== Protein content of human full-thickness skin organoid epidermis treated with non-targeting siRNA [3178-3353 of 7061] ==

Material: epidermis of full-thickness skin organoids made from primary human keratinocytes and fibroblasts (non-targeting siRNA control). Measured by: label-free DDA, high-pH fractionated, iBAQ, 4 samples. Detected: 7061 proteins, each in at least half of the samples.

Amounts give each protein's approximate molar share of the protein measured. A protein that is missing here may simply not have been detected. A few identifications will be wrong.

3178. UTP18 U3 small nucleolar RNA-associated protein 18 homolog [Q9Y5J1] — 5.4 ppm
3179. TRIM5 Tripartite motif-containing protein 5 [Q9C035] — 5.4 ppm
3180. RAB24 Ras-related protein Rab-24 [Q969Q5] — 5.4 ppm
3181. MARCHF5 E3 ubiquitin-protein ligase MARCHF5 [Q9NX47] — 5.4 ppm
3182. KLHL18 Kelch-like protein 18 [O94889] — 5.4 ppm
3183. TOR1B Torsin-1B [O14657] — 5.4 ppm
3184. EXOSC8 Exosome complex component RRP43 [Q96B26] — 5.4 ppm
3185. ARSF Arylsulfatase F [P54793] — 5.4 ppm
3186. PUS1 Pseudouridylate synthase 1 homolog [Q9Y606] — 5.4 ppm
3187. NUMA1 Nuclear mitotic apparatus protein 1 [Q14980] — 5.4 ppm
3188. TMEM9B Transmembrane protein 9B [Q9NQ34] — 5.4 ppm
3189. PLEKHF1 Pleckstrin homology domain-containing family F member 1 [Q96S99] — 5.4 ppm
3190. MRPS24 Small ribosomal subunit protein uS3m [Q96EL2] — 5.4 ppm
3191. MTMR6 Phosphatidylinositol-3,5-bisphosphate 3-phosphatase MTMR6 [Q9Y217] — 5.4 ppm
3192. PIGK GPI-anchor transamidase [Q92643] — 5.3 ppm
3193. HSPA14 Heat shock 70 kDa protein 14 [Q0VDF9] — 5.3 ppm
3194. RBMXL1 RNA binding motif protein, X-linked-like-1 [Q96E39] — 5.3 ppm
3195. SCD Stearoyl-CoA desaturase [O00767] — 5.3 ppm
3196. GPD1L Glycerol-3-phosphate dehydrogenase 1-like protein [Q8N335] — 5.3 ppm
3197. ANKZF1 tRNA endonuclease ANKZF1 [Q9H8Y5] — 5.3 ppm
3198. NOL11 Nucleolar protein 11 [Q9H8H0] — 5.3 ppm
3199. GADD45GIP1 Large ribosomal subunit protein mL64 [Q8TAE8] — 5.3 ppm
3200. MTRES1 Mitochondrial transcription rescue factor 1 [Q9P0P8] — 5.3 ppm, seen in 3 of 4
3201. CDC42SE2 CDC42 small effector protein 2 [Q9NRR3] — 5.3 ppm, seen in 3 of 4
3202. LTN1 E3 ubiquitin-protein ligase listerin [O94822] — 5.3 ppm
3203. ATG5 Autophagy protein 5 [Q9H1Y0] — 5.3 ppm
3204. WDR11 WD repeat-containing protein 11 [Q9BZH6] — 5.3 ppm
3205. POLR2G DNA-directed RNA polymerase II subunit RPB7 [P62487] — 5.3 ppm
3206. ELOVL7 Very long chain fatty acid elongase 7 [A1L3X0] — 5.3 ppm, seen in 3 of 4
3207. BNIP2 BCL2/adenovirus E1B 19 kDa protein-interacting protein 2 [Q12982] — 5.3 ppm
3208. RABAC1 Prenylated Rab acceptor protein 1 [Q9UI14] — 5.3 ppm, seen in 3 of 4
3209. GPHN Gephyrin [Q9NQX3] — 5.3 ppm
3210. L2HGDH L-2-hydroxyglutarate dehydrogenase, mitochondrial [Q9H9P8] — 5.3 ppm
3211. CD82 CD82 antigen [P27701] — 5.3 ppm
3212. BNIPL Bcl-2/adenovirus E1B 19 kDa-interacting protein 2-like protein [Q7Z465] — 5.3 ppm
3213. NAGA Alpha-N-acetylgalactosaminidase [P17050] — 5.2 ppm
3214. COMMD5 COMM domain-containing protein 5 [Q9GZQ3] — 5.2 ppm
3215. PIGG GPI ethanolamine phosphate transferase 2, catalytic subunit [Q5H8A4] — 5.2 ppm
3216. NXF1 Nuclear RNA export factor 1 [Q9UBU9] — 5.2 ppm
3217. GLMN Glomulin [Q92990] — 5.2 ppm
3218. KRT81 Keratin, type II cuticular Hb1 [Q14533] — 5.2 ppm, seen in 3 of 4
3219. UBFD1 Ubiquitin domain-containing protein UBFD1 [O14562] — 5.2 ppm
3220. ANK3 Ankyrin-3 [Q12955] — 5.2 ppm
3221. FBXO45 F-box/SPRY domain-containing protein 1 [P0C2W1] — 5.2 ppm
3222. WDR73 Integrator complex assembly factor WDR73 [Q6P4I2] — 5.2 ppm
3223. RRAGC Ras-related GTP-binding protein C [Q9HB90] — 5.2 ppm
3224. EDC3 Enhancer of mRNA-decapping protein 3 [Q96F86] — 5.2 ppm
3225. CFDP1 Craniofacial development protein 1 [Q9UEE9] — 5.2 ppm
3226. RRAS2 Ras-related protein R-Ras2 [P62070] — 5.2 ppm
3227. ERGIC2 Endoplasmic reticulum-Golgi intermediate compartment protein 2 [Q96RQ1] — 5.2 ppm
3228. DNAJC9 DnaJ homolog subfamily C member 9 [Q8WXX5] — 5.2 ppm, seen in 3 of 4
3229. CFL2 Cofilin-2 [Q9Y281] — 5.2 ppm
3230. NEK9 Serine/threonine-protein kinase Nek9 [Q8TD19] — 5.2 ppm
3231. CCDC85C Coiled-coil domain-containing protein 85C [A6NKD9] — 5.2 ppm
3232. ELP3 Elongator complex protein 3 [Q9H9T3] — 5.2 ppm
3233. AMDHD2 N-acetylglucosamine-6-phosphate deacetylase [Q9Y303] — 5.2 ppm
3234. ERG28 Ergosterol biosynthetic protein 28 homolog [Q9UKR5] — 5.2 ppm
3235. PDS5A Sister chromatid cohesion protein PDS5 homolog A [Q29RF7] — 5.2 ppm
3236. VPS37A Vacuolar protein sorting-associated protein 37A [Q8NEZ2] — 5.2 ppm
3237. RAD50 DNA repair protein RAD50 [Q92878] — 5.2 ppm
3238. RAMAC RNA guanine-N7 methyltransferase activating subunit [Q9BTL3] — 5.2 ppm, seen in 3 of 4
3239. LGALS8 Galectin-8 [O00214] — 5.2 ppm
3240. YIF1B Protein YIF1B [Q5BJH7] — 5.2 ppm
3241. MFSD10 Major facilitator superfamily domain-containing protein 10 [Q14728] — 5.1 ppm
3242. LLGL1 Lethal(2) giant larvae protein homolog 1 [Q15334] — 5.1 ppm
3243. PAF1 RNA polymerase II-associated factor 1 homolog [Q8N7H5] — 5.1 ppm
3244. MOB2 MOB kinase activator 2 [Q70IA6] — 5.1 ppm, seen in 3 of 4
3245. BOLA1 BolA-like protein 1 [Q9Y3E2] — 5.1 ppm
3246. ZNG1B/ZNG1A Zinc-regulated GTPase metalloprotein activator 1B [Q8IUF1] — 5.1 ppm
3247. IMPACT Protein IMPACT [Q9P2X3] — 5.1 ppm
3248. MARCKSL1 MARCKS-related protein [P49006] — 5.1 ppm, seen in 3 of 4
3249. CEBPD CCAAT/enhancer-binding protein delta [P49716] — 5.1 ppm
3250. QTRT1 Queuine tRNA-ribosyltransferase catalytic subunit 1 [Q9BXR0] — 5.1 ppm
3251. USP39 Ubiquitin carboxyl-terminal hydrolase 39 [Q53GS9] — 5.1 ppm
3252. PDCL3 Phosducin-like protein 3 [Q9H2J4] — 5.1 ppm
3253. PNPLA6 Patatin-like phospholipase domain-containing protein 6 [Q8IY17] — 5.1 ppm
3254. LCLAT1 Lysocardiolipin acyltransferase 1 [Q6UWP7] — 5.1 ppm
3255. SNX4 Sorting nexin-4 [O95219] — 5.1 ppm
3256. PRPS1 Ribose-phosphate pyrophosphokinase 1 [P60891] — 5.1 ppm
3257. CPSF3 Cleavage and polyadenylation specificity factor subunit 3 [Q9UKF6] — 5.1 ppm
3258. UNC119B Protein unc-119 homolog B [A6NIH7] — 5.1 ppm
3259. MYADM Myeloid-associated differentiation marker [Q96S97] — 5.1 ppm, seen in 3 of 4
3260. PPP1R3D Protein phosphatase 1 regulatory subunit 3D [O95685] — 5.1 ppm
3261. ENDOU Uridylate-specific endoribonuclease [P21128] — 5.1 ppm
3262. BORCS6 BLOC-1-related complex subunit 6 [Q96GS4] — 5 ppm
3263. OGT UDP-N-acetylglucosamine--peptide N-acetylglucosaminyltransferase 110 kDa subunit [O15294] — 5 ppm
3264. TBC1D23 TBC1 domain family member 23 [Q9NUY8] — 5 ppm
3265. CELSR2 Cadherin EGF LAG seven-pass G-type receptor 2 [Q9HCU4] — 5 ppm
3266. GRSF1 G-rich sequence factor 1 [Q12849] — 5 ppm
3267. ERLEC1 Endoplasmic reticulum lectin 1 [Q96DZ1] — 5 ppm
3268. APOBEC3A DNA dC->dU-editing enzyme APOBEC-3A [P31941] — 5 ppm
3269. FCHO2 F-BAR domain only protein 2 [Q0JRZ9] — 5 ppm
3270. RALGAPB Ral GTPase-activating protein subunit beta [Q86X10] — 5 ppm
3271. SART1 U4/U6.U5 tri-snRNP-associated protein 1 [O43290] — 5 ppm
3272. TSSC4 U5 small nuclear ribonucleoprotein TSSC4 [Q9Y5U2] — 5 ppm
3273. RECQL ATP-dependent DNA helicase Q1 [P46063] — 5 ppm
3274. MOCS3 Adenylyltransferase and sulfurtransferase MOCS3 [O95396] — 5 ppm
3275. DBI Acyl-CoA-binding protein [P07108] — 5 ppm, seen in 3 of 4
3276. SYNGR1 Synaptogyrin-1 [O43759] — 5 ppm
3277. ALS2CL ALS2 C-terminal-like protein [Q60I27] — 5 ppm
3278. DAGLB Diacylglycerol lipase-beta [Q8NCG7] — 5 ppm
3279. SLC15A1 Solute carrier family 15 member 1 [P46059] — 5 ppm
3280. MRPL3 Large ribosomal subunit protein uL3m [P09001] — 5 ppm
3281. VMA12 Vacuolar ATPase assembly protein VMA12 [Q8N511] — 5 ppm
3282. SREK1 Splicing regulatory glutamine/lysine-rich protein 1 [Q8WXA9] — 5 ppm
3283. ARHGEF16 Rho guanine nucleotide exchange factor 16 [Q5VV41] — 5 ppm
3284. PARP1 Poly [ADP-ribose] polymerase 1 [P09874] — 5 ppm
3285. ATP2C1 Calcium-transporting ATPase type 2C member 1 [P98194] — 4.9 ppm
3286. YES1 Tyrosine-protein kinase Yes [P07947] — 4.9 ppm
3287. HPCAL1/HPCA Hippocalcin-like protein 1 [P37235] — 4.9 ppm, seen in 3 of 4
3288. BLOC1S1 Biogenesis of lysosome-related organelles complex 1 subunit 1 [P78537] — 4.9 ppm, seen in 3 of 4
3289. TPBG Trophoblast glycoprotein [Q13641] — 4.9 ppm
3290. ULK3 Serine/threonine-protein kinase ULK3 [Q6PHR2] — 4.9 ppm
3291. ANO6 Anoctamin-6 [Q4KMQ2] — 4.9 ppm
3292. PIGT GPI-anchor transamidase component PIGT [Q969N2] — 4.9 ppm
3293. ACADS Short-chain specific acyl-CoA dehydrogenase, mitochondrial [P16219] — 4.9 ppm
3294. CHERP Calcium homeostasis endoplasmic reticulum protein [Q8IWX8] — 4.9 ppm
3295. PTPN6 Tyrosine-protein phosphatase non-receptor type 6 [P29350] — 4.9 ppm
3296. ATP13A4 Probable cation-transporting ATPase 13A4 [Q4VNC1] — 4.9 ppm
3297. PUM3 Pumilio homolog 3 [Q15397] — 4.9 ppm
3298. PXMP2 Peroxisomal membrane protein 2 [Q9NR77] — 4.9 ppm
3299. GATM Glycine amidinotransferase, mitochondrial [P50440] — 4.9 ppm
3300. MTX3 Metaxin-3 [Q5HYI7] — 4.9 ppm
3301. ERAP2 Endoplasmic reticulum aminopeptidase 2 [Q6P179] — 4.9 ppm, seen in 3 of 4
3302. KIAA0513 Uncharacterized protein KIAA0513 [O60268] — 4.9 ppm
3303. MRPS12 Small ribosomal subunit protein uS12m [O15235] — 4.9 ppm, seen in 3 of 4
3304. ALOXE3 Hydroperoxide isomerase ALOXE3 [Q9BYJ1] — 4.9 ppm
3305. GGPS1 Geranylgeranyl pyrophosphate synthase [O95749] — 4.9 ppm
3306. PPP1R11 E3 ubiquitin-protein ligase PPP1R11 [Q7YR30] — 4.9 ppm
3307. PATJ InaD-like protein [Q8NI35] — 4.9 ppm
3308. LRCH4 Leucine-rich repeat and calponin homology domain-containing protein 4 [O75427] — 4.9 ppm
3309. EXOSC2 Exosome complex component RRP4 [Q13868] — 4.9 ppm
3310. DHPS Deoxyhypusine synthase [P49366] — 4.9 ppm
3311. TMEM65 Transmembrane protein 65 [Q6PI78] — 4.9 ppm, seen in 3 of 4
3312. QSOX1 Sulfhydryl oxidase 1 [O00391] — 4.9 ppm
3313. REEP3 Receptor expression-enhancing protein 3 [Q6NUK4] — 4.9 ppm
3314. HAT1 Histone acetyltransferase type B catalytic subunit [O14929] — 4.9 ppm
3315. NOC3L Nucleolar complex protein 3 homolog [Q8WTT2] — 4.9 ppm
3316. NELFE Negative elongation factor E [P18615] — 4.8 ppm
3317. NUDT16L1 Tudor-interacting repair regulator protein [Q9BRJ7] — 4.8 ppm
3318. ARHGEF5 Rho guanine nucleotide exchange factor 5 [Q12774] — 4.8 ppm
3319. NT5DC1 5'-nucleotidase domain-containing protein 1 [Q5TFE4] — 4.8 ppm
3320. RAD21 Double-strand-break repair protein rad21 homolog [O60216] — 4.8 ppm
3321. ACOT8 Acyl-coenzyme A thioesterase 8 [O14734] — 4.8 ppm
3322. ITFG1 T-cell immunomodulatory protein [Q8TB96] — 4.8 ppm
3323. LSG1 Large subunit GTPase 1 homolog [Q9H089] — 4.8 ppm
3324. MRPS18B Small ribosomal subunit protein mS40 [Q9Y676] — 4.8 ppm
3325. WDR45B WD repeat domain phosphoinositide-interacting protein 3 [Q5MNZ6] — 4.8 ppm
3326. PES1 Pescadillo homolog [O00541] — 4.8 ppm
3327. CORO2A Coronin-2A [Q92828] — 4.8 ppm
3328. YTHDC2 3'-5' RNA helicase YTHDC2 [Q9H6S0] — 4.8 ppm
3329. CLN6 Ceroid-lipofuscinosis neuronal protein 6 [Q9NWW5] — 4.8 ppm
3330. GFOD1 Glucose-fructose oxidoreductase domain-containing protein 1 [Q9NXC2] — 4.8 ppm
3331. NEDD4L E3 ubiquitin-protein ligase NEDD4-like [Q96PU5] — 4.8 ppm
3332. GET4 Golgi to ER traffic protein 4 homolog [Q7L5D6] — 4.8 ppm
3333. FARP2 FERM, ARHGEF and pleckstrin domain-containing protein 2 [O94887] — 4.8 ppm
3334. ARFRP1 ADP-ribosylation factor-related protein 1 [Q13795] — 4.8 ppm
3335. FAM98C Protein FAM98C [Q17RN3] — 4.8 ppm
3336. PTK2 Focal adhesion kinase 1 [Q05397] — 4.8 ppm
3337. NT5E 5'-nucleotidase [P21589] — 4.8 ppm
3338. PLOD3 Multifunctional procollagen lysine hydroxylase and glycosyltransferase LH3 [O60568] — 4.7 ppm
3339. ZFAND1 AN1-type zinc finger protein 1 [Q8TCF1] — 4.7 ppm, seen in 3 of 4
3340. CASP10 Caspase-10 [Q92851] — 4.7 ppm
3341. MYLK Myosin light chain kinase, smooth muscle [Q15746] — 4.7 ppm
3342. BCR Breakpoint cluster region protein [P11274] — 4.7 ppm
3343. GRWD1 Glutamate-rich WD repeat-containing protein 1 [Q9BQ67] — 4.7 ppm
3344. KIF2A Kinesin-like protein KIF2A [O00139] — 4.7 ppm
3345. LARP1 La-related protein 1 [Q6PKG0] — 4.7 ppm
3346. CDC42EP1 Cdc42 effector protein 1 [Q00587] — 4.7 ppm
3347. TBL3 Transducin beta-like protein 3 [Q12788] — 4.7 ppm
3348. SRRM1 Serine/arginine repetitive matrix protein 1 [Q8IYB3] — 4.7 ppm
3349. DPH5 Diphthine methyl ester synthase [Q9H2P9] — 4.7 ppm
3350. AKAP13 A-kinase anchor protein 13 [Q12802] — 4.7 ppm
3351. RIOK3 Serine/threonine-protein kinase RIO3 [O14730] — 4.7 ppm
3352. STX5 Syntaxin-5 [Q13190] — 4.7 ppm
3353. POLR2A DNA-directed RNA polymerase II subunit RPB1 [P24928] — 4.7 ppm